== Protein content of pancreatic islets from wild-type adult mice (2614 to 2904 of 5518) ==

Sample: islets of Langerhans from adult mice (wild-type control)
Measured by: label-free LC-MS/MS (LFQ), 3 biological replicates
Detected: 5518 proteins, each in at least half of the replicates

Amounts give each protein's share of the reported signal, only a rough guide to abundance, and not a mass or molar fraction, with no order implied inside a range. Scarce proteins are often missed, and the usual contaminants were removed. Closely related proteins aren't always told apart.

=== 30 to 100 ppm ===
Abhd12 [Q99LR1]
Abi1 [Q8CBW3]
Ankfy1 [Q810B6]
Avl9 [Q80U56]
Bet1l [O35153]
Brox [Q8K2Q7]
Bud31 [Q6PGH1]
Camk1 [Q91YS8]
Ccdc91 [Q9D8L5]
Cdkn2aip [Q8BI72]
Cyb5r1 [Q9DB73]
Dip2b [Q3UH60]
Fscn1 [Q61553]
Gcc1 [Q9D4H2]
Golt1b [Q9CR60]
Gopc [Q8BH60]
Hax1 [O35387]
Htt [P42859]
Inpp5f [Q8CDA1]
Irgm1 [Q60766]
Man1b1 [A2AJ15]
Map2k1 [P31938]
Map2k4 [P47809]
Mt1 [P02802]
Mthfd2 [P18155]
Nat10 [Q8K224]
Ncbp1 [Q3UYV9]
Pamr1 [Q8BU25]
Pcm1 [Q9R0L6]
Pde5a [Q8CG03]
Pithd1 [Q8BWR2]
Pnpt1 [Q8K1R3]
Ppp4r3a [Q6P2K6]
Psme3 [P61290]
Ptrhd1 [D3Z4S3]
Pwp2 [Q8BU03]
Rasa1 [Q91YX7]
Rasip1 [Q3U0S6]
Slmap [Q3URD3]
Smap [Q9R0P4]
Stat5b [P42232]
Stx3 [Q64704]
Sumo1 [P63166]
Sytl5 [Q80T23]
Thumpd3 [P97770]
Tmem165 [P52875]
Tomm5 [B1AXP6]
Txnrd2 [Q9JLT4]
Vps25 [Q9CQ80]
Wasf2 [Q8BH43]
Yipf5 [Q9EQQ2]

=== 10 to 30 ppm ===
Abcb9 [Q9JJ59]
Abhd15 [Q5F2F2]
Acat2 [Q8CAY6]
Acp6 [Q8BP40]
Adam10 [O35598]
Adprs [Q8CG72]
Alad [P10518]
Alg11 [Q3TZM9]
Ankrd44 [B2RXR6]
Arfrp1 [Q8BXL7]
Armcx3 [Q8BHS6]
Ascc2 [Q91WR3]
Ate1 [Q9Z2A5]
Atg4b [Q8BGE6]
Atrx [Q61687]
B2m [P01887]
Bccip [Q9CWI3]
Bpgm [P15327]
C2cd2l [Q80X80]
Cbx1 [P83917]
Ccdc186 [Q8C9S4]
Ccdc25 [Q78PG9]
Ccdc43 [Q9CR29]
Ccdc51 [Q3URS9]
Cd44 [P15379]
Cdc23 [Q8BGZ4]
Cdc42ep1 [Q91W92]
Cdk5 [P49615]
Cdkn1b [P46414]
Cfap36 [Q8C6E0]
Chchd2 [Q9D1L0]
Cherp [Q8CGZ0]
Chid1 [Q922Q9]
Chlsn [Q9CXL3]
Chmp1b1/Chmp1b2 [Q99LU0]
Clpb [Q60649]
Clptm1 [Q8VBZ3]
Cnot3 [Q8K0V4]
Col3a1 [P08121]
Creb1 [Q01147]
Creg1 [O88668]
Cryba2 [Q9JJV1]
Csk [P41241]
Csnk1a1 [Q8BK63]
Csrp2 [P97314]
Cstf1 [Q99LC2]
Ctsh [P49935]
Ctsl [P06797]
Ctss [O70370]
Cul1 [Q9WTX6]
Cul2 [Q9D4H8]
Cuta [Q9CQ89]
Ddhd2 [Q80Y98]
Ddx23 [D3Z0M9]
Dnaaf5 [B9EJR8]
Dnajb1 [Q9QYJ3]
Dnajb6 [O54946]
Dnajc6 [Q80TZ3]
Dnajc7 [Q9QYI3]
Dnm3 [Q8BZ98]
Dr1 [Q91WV0]
Dut [Q9CQ43]
Ebp [P70245]
Echdc2 [Q3TLP5]
Eef1e1 [Q9D1M4]
Eloa [Q8CB77]
Eml3 [Q8VC03]
Enpep [P16406]
Enpp2 [Q9R1E6]
Epb41 [P48193]
Exoc1 [Q8R3S6]
Exosc10 [P56960]
Fah [P35505]
Fam20c [Q5MJS3]
Fam234a [Q8C0Z1]
Fam91a1 [Q3UVG3]
Fbn2 [Q61555]
Fdx1 [P46656]
Fdxr [Q61578]
Fhip2a [Q8CDM8]
Fn1 [P11276]
Fxn [O35943]
Fyco1 [Q8VDC1]
Gamt [O35969]
Gfm1 [Q8K0D5]
Gfm2 [Q8R2Q4]
Glb1 [P23780]
Gramd2b [Q6PEM6]
Gsdma [Q9EST1]
Gsk3b [Q9WV60]
Gtf2f2 [Q8R0A0]
Hapln1 [Q9QUP5]
Hapln4 [Q80WM4]
Hdac1 [O09106]
Hdhd2 [Q3UGR5]
Hectd1 [Q69ZR2]
Hectd4 [E9Q2E4]
Herc4 [Q6PAV2]
Hmgb3 [O54879]
Hypk [Q9CR41]
Iah1 [Q9DB29]
Icam1 [P13597]
Ifi35 [Q9D8C4]
Igbp1 [Q61249]
Ighm [P01872]
Ikbkg [O88522]
Isy1 [Q69ZQ2]
Itgb4 [A2A863]
Kif3b [Q61771]
Kyat1 [Q8BTY1]
L2hgdh [Q91YP0]
Lancl1 [O89112]
Lemd2 [Q6DVA0]
Lrp1 [Q91ZX7]
Lrrc57 [Q9D1G5]
Lsm6 [P62313]
Man1a2 [P39098]
Map1lc3b [Q9CQV6]
Map7d1 [A2AJI0]
Mbd2 [Q9Z2E1]
Mblac2 [Q8BL86]
Mcee [Q9D1I5]
Mcm3 [P25206]
Mob1a/Mob1b [Q921Y0]
Mpp1 [P70290]
Mrpl15 [Q9CPR5]
Mtmr6 [Q8VE11]
Mycbp2 [Q7TPH6]
Naalad2 [Q9CZR2]
Nbea [Q9EPN1]
Nck1 [Q99M51]
Nek9 [Q8K1R7]
Nelfa [Q8BG30]
Nelfb [Q8C4Y3]
Nelfe [P19426]
Neu1 [O35657]
Nop2 [E9QN31]
Nptxr [Q99J85]
Nub1 [P54729]
Nup153 [E9Q3G8]
Nup205 [Q6ZQG1]
Nup35 [Q8R4R6]
Oga [Q9EQQ9]
Opa3 [Q505D7]
Optn [Q8K3K8]
P33monox [Q9DBN4]
Parp4 [E9PYK3]
Pawr [Q925B0]
Pbld2 [Q9CXN7]
Pcdh1 [Q8CFX3]
Pdcd10 [Q8VE70]
Pi4k2a [Q2TBE6]
Pi4ka [E9Q3L2]
Pin4 [Q9CWW6]
Pip4k2b [Q80XI4]
Plekha6 [Q7TQG1]
Pofut1 [Q91ZW2]
Ppfia1 [B2RXW8]
Ppfibp1 [Q8C8U0]
Ppp4r2 [Q0VGB7]
Prkra [Q9WTX2]
Prnp [P04925]
Prpf31 [Q8CCF0]
Psmb10 [O35955]
Ptpn1 [P35821]
Q9D7E4 UPF0449 protein C19orf25 homolog
Qrich1 [Q3UA37]
Rab37 [Q9JKM7]
Rab39b [Q8BHC1]
Rap1a [P62835]
Rap1gap [A2ALS5]
Reep6 [Q9JM62]
Rfc2 [Q9WUK4]
Rfk [Q8CFV9]
Rigi [Q6Q899]
Rnf114 [Q9ET26]
Rnps1 [Q99M28]
Rpap3 [Q9D706]
S100a8 [P27005]
Scaf11 [E9PZM7]
Scaf8 [Q6DID3]
Scamp2 [Q9ERN0]
Sco2 [Q8VCL2]
Sf3b4 [Q8QZY9]
Sf3b6 [P59708]
Shc1 [P98083]
Shoc2 [O88520]
Slc25a25 [A2ASZ8]
Slirp [Q9D8T7]
Smarca4 [Q3TKT4]
Smarcd2 [Q99JR8]
Smarce1 [O54941]
Snrnp40 [Q6PE01]
Snrpd3 [P62320]
Sntb2 [Q61235]
Sorcs2 [Q9EPR5]
Src [P05480]
Srpk2 [O54781]
St6gal1 [Q64685]
Stag2 [O35638]
Strn4 [P58404]
Supt6h [Q62383]
Supv3l1 [Q80YD1]
Sv2a [Q9JIS5]
Tatdn1 [Q6P8M1]
Timm8b [P62077]
Tm4sf4 [Q91XD3]
Tmed8 [Q3UHI4]
Tmem115 [Q9WUH1]
Tmem30a [Q8VEK0]
Tomm40 [Q9QYA2]
Tpp1 [O89023]
Tra2a [Q6PFR5]
Trim56 [Q80VI1]
Trip4 [Q9QXN3]
Tsfm [Q9CZR8]
Tsnax [Q9QZE7]
Tspan31 [Q9CQ88]
Ube2j1 [Q9JJZ4]
Ube2v2 [Q9D2M8]
Ube2z [Q3UE37]
Ube4b [Q9ES00]
Ubxn7 [Q6P5G6]
Uck1 [P52623]
Unc45a [Q99KD5]
Upp1 [P52624]
Uqcr10 [Q8R1I1]
Uros [P51163]
Usp19 [Q3UJD6]
Usp4 [P35123]
Vamp4 [O70480]
Vcpip1 [Q8CDG3]
Vps26b [Q8C0E2]
Vps4a [Q8VEJ9]
Vps50 [Q8CI71]
Vps53 [Q8CCB4]
Washc4 [Q3UMB9]
Wasl [Q91YD9]
Wipi1 [Q8R3E3]
Xab2 [Q9DCD2]